**ERBB4 – Receptor tyrosine-protein kinase erbB-4 in Homo sapiens [Q15303]**

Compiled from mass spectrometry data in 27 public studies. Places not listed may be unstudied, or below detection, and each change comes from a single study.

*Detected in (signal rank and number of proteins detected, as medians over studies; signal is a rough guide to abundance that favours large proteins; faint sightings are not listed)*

* prefrontal cortex: #3300 of 8500 (1 study)
* medulloblastoma: #3400 of 8200 (1 study)
* medulloblastoma tumor: #3500 of 8300 (1 study)
* SH-SY5Y cells: #4000 of 9200 (2 studies, 3100 to 4800)
* Mast97 cells: #4200 of 8700 (1 study)
* fibroblasts: #3700 of 6800 (1 study)
* temporal cortex: #3500 of 5300 (1 study)
* MAST109 cells: #4500 of 8700 (1 study)
* HFFF-TERT fibroblasts (Homo sapiens with Vaccinia virus): #3800 of 5800 (1 study)
* Flp-In T-REx 293 cells: #4600 of 8300 (1 study)
* cerebral organoids: #4300 of 6800 (3 studies, 3300 to 4700)
* iPSC-derived neuronal cells: #4600 of 7600 (1 study)
* KCNR cells: #5400 of 8700 (1 study)
* iPSC-derived cardiomyocytes: #7600 of 11000 (1 study)

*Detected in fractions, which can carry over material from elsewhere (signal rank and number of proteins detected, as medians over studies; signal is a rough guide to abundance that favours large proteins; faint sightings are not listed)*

* HaCaT cells, cell surface: #97 of 1100 (1 study)

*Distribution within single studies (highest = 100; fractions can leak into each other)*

* esophagus cancer cell lines 100, thyroid cancer cells 70, ovary cancer cell lines 65, pleura cancer cell lines 65, down to haematopoietic and lymphoid cancer cell lines 12

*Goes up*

* 14 days of differentiation (PBS) vs undifferentiated [human neural stem cells differentiated in culture for 14 days vs human neural stem cells in culture]: 2.3x (n=3)
* MG132 (from 2 h after infection) vs no MG132, in vaccinia virus infection at 12 h [human HFFF-TERT fibroblasts]: 1.6x (n=3)
* day 60 vs day 5 of maturation, cTnC D65A mutant [human iPSC-derived cardiomyocytes]: 9.9x (n=3)
* day 4 of differentiation vs day 0 iPSCs [human Ff-I01 iPSCs differentiated into hepatocyte-like cells in 2D culture]: 5.3x (n=2)
* day 7 of differentiation vs day 0 iPSCs [human Ff-I01 iPSCs differentiated into hepatocyte-like cells in 2D culture]: 3.3x (n=3)
* day 9 of differentiation vs day 0 iPSCs [human Ff-I01 iPSCs differentiated into hepatocyte-like cells in 2D culture]: 4.4x (n=3)
* day 11 of differentiation vs day 0 iPSCs [human Ff-I01 iPSCs differentiated into hepatocyte-like cells in 2D culture]: 2.2x (n=3)
* day 3 vs day 0 of neuronal induction, 2D culture [human ReNcell neural stem cells differentiated into neurons]: 2.4x (n=2)
* day 8 vs day 0 of neuronal induction, 2D culture [human ReNcell neural stem cells differentiated into neurons]: 2.7x (n=2)
* day 18 vs day 0 of neuronal induction, 2D culture [human ReNcell neural stem cells differentiated into neurons]: 2.4x (n=2)
* day 3 vs day 0 of neuronal induction, 3D culture [human ReNcell neural stem cells differentiated into neurons]: 2x (n=2); this study has 2 more such comparisons
* semantic dementia vs non-demented controls [laser-microdissected grey matter of temporal cortex from human post-mortem brain]: 1.5x (n=22)

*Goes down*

* subarachnoid hemorrhage vs control [cerebrospinal fluid from human patients]: 2.4x (n=4)
* vaccinia virus infection (18 h) vs mock [human HFFF-TERT fibroblasts, cell-surface glycoprotein enrichment]: 3x (n=2)
* 12 h after enzymatic dissociation vs undissociated monolayer [human induced pluripotent stem cell-derived retinal pigment epithelium monolayers]: 2x (n=3)
* 48 h after enzymatic dissociation vs undissociated monolayer [human induced pluripotent stem cell-derived retinal pigment epithelium monolayers]: 2.1x (n=3)

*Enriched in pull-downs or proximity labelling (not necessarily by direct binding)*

* biotinylated glycoproteins vs non-biotinylated background, parental cells [cell surface of human 293T cells]: 130x (n=4)
* biotinylated glycoproteins vs non-biotinylated background, TECPR2 mutant cells [cell surface of human 293T cells]: 400x (n=4)

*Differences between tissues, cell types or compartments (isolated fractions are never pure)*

* immortalized HCMEC/D3 cells vs primary HBMVEC [Homo sapiens]: 4.2x higher (n=3)

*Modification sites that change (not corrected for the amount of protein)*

* S726 phosphorylation (Q15303): 10% serum (10 min) vs untreated [human DLD-1 cells]: 13x lower (n=4)
* T1152 phosphorylation (Q15303): M2a (M-CSF, then IL-4 and IL-13) vs M1 (GM-CSF, then LPS and IFN-γ) [primary human monocyte-derived macrophages differentiated in vitro from blood CD14+ monocytes]: 7x lower (n=4)
* T731 phosphorylation (Q15303): 10% serum (10 min) vs untreated [human HepG2 cells]: 1.8x higher (n=4)